== Mesocricetus auratus LOC101841355, OX-2 membrane glycoprotein isoform X1 ==

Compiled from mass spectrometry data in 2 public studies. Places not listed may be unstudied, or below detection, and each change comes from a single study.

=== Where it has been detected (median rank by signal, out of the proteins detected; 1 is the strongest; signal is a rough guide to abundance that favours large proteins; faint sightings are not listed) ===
- inferior colliculus  #720 of 5000 (1 study)
- BHK-21 cells  #2600 of 7000 (1 study)

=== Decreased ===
- 4 °C cold exposure vs 37 °C [hamster BHK-21 fibroblast cells]: 1.5x (n=4)